Mitochondrial chaperone BCS1 (Bcs1l), Rattus norvegicus [Q5XIM0]

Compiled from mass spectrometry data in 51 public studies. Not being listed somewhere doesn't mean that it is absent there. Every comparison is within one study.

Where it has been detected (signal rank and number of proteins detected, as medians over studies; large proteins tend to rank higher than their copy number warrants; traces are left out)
  left ventricle [no. 760 of 5400 (1 study)]
  right ventricle [no. 800 of 5300 (1 study)]
  heart left ventricle [no. 760 of 3300 (3 studies, 630 to 1500)]
  frontal cortex [no. 1400 of 5800 (2 studies, 1000 to 1700)]
  left atrium [no. 1400 of 5600 (1 study)]
  right atrium [no. 1400 of 5700 (1 study)]
  cardiomyocytes [no. 1600 of 4200 (2 studies, 1500 to 1700)]
  R28 cells [no. 1600 of 4200 (1 study)]
  cardiomyocyte-neuron co-culture [no. 1200 of 2500 (1 study)]
  atrial cardiomyocytes [no. 1700 of 4400 (1 study)]
  medial amygdala [no. 1900 of 4500 (1 study)]
  neocortex [no. 1600 of 3300 (1 study)]
  nucleus accumbens [no. 2200 of 5900 (2 studies, 2100 to 2300)]
  heart [no. 1400 of 2100 (7 studies, 640 to 1500)]
  kidney tubules [no. 2300 of 5900 (1 study)]
  hippocampus [no. 2100 of 4800 (7 studies, 1500 to 3600)]
  glomerulus [no. 2500 of 6200 (1 study)]
  RCS cells [no. 1900 of 3400 (1 study)]
  primitive heart tube [no. 2800 of 7100 (1 study)]
  brain [no. 2100 of 3900 (3 studies, 2000 to 3000)]
  liver [no. 2100 of 3700 (5 studies, 1800 to 3100)]
  kidney [no. 2900 of 6500 (2 studies, 2600 to 3300)]
  spinal cord [no. 3000 of 6700 (2 studies, 2300 to 3800)]
  spermatocytes [no. 2600 of 4300 (1 study)]
  heart primordium [no. 3400 of 7200 (1 study)]
  neurointermediate lobe of pituitary [no. 3700 of 7400 (2 studies, 3400 to 4000)]
  testis [no. 3400 of 5600 (1 study)]
  trigeminal ganglion [no. 3200 of 4800 (1 study)]
  cultured neuronal cells [no. 3800 of 6300 (1 study)]
  INS-1E cells [no. 4900 of 10000 (1 study)]
  bone marrow mesenchymal stromal cells [no. 4400 of 7300 (1 study)]
  NR8383 cells [no. 4200 of 6000 (1 study)]

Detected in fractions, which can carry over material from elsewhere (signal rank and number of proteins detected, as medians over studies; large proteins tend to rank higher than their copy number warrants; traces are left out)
  right ventricle, mitochondria [no. 620 of 2500 (1 study)]
  L6 myoblasts, membranes [no. 990 of 6200 (1 study)]
  frontal cortex, synaptosomes [no. 1100 of 6700 (1 study)]

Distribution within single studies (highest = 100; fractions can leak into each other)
  left ventricle 100, right ventricle 100, right atrium 40, left atrium 39

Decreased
  7-day myotubes vs undifferentiated myoblasts [membrane-enriched fraction of rat L6 myoblast cell line differentiated into myotubes]: 1.4× (n=3)

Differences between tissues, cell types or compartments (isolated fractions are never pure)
  cardiac fibroblasts vs cardiomyocytes [Rattus norvegicus]: 2.2× lower (n=3)
  nucleus vs total lysate [Rattus norvegicus INS-1E cells]: 2.5× lower (n=3)
  left atrium vs left ventricle [heart tissue of rats]: 2.6× lower (n=3)
  right atrium vs right ventricle [heart tissue of rats]: 2.5× lower (n=3)